# Oryza sativa Translationally-controlled tumor protein homolog (TCTP)

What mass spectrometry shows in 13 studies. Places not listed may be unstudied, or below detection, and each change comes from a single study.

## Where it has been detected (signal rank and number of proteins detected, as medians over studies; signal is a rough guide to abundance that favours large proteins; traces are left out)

shoot	no. 100 of 4300 (1 study)
shoot (Oryza sativa with Rhizoctonia solani)	no. 100 of 4300 (1 study)
seed	no. 160 of 6000 (1 study)
leaf	no. 280 of 4500 (8 studies, middle half 170 to 490)
cultured cells	no. 220 of 1900 (1 study)
seedling	no. 330 of 4200 (1 study)
leaf (Oryza sativa with Schizotetranychus oryzae)	no. 160 of 510 (1 study)
anther	no. 450 of 1700 (1 study)
leaf (Oryza sativa with Magnaporthe oryzae)	no. 1100 of 2300 (1 study)

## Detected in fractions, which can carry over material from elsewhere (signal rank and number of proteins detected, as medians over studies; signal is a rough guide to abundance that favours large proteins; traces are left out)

mature grain, starch granules	no. 97 of 1200 (1 study)
shoot, extracellular vesicles	no. 380 of 3900 (1 study)
shoot, extracellular vesicles (Oryza sativa with Rhizoctonia solani)	no. 410 of 3300 (1 study)

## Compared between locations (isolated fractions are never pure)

seed vs leaf, in Oryza sativa: 1.8x higher (n=3)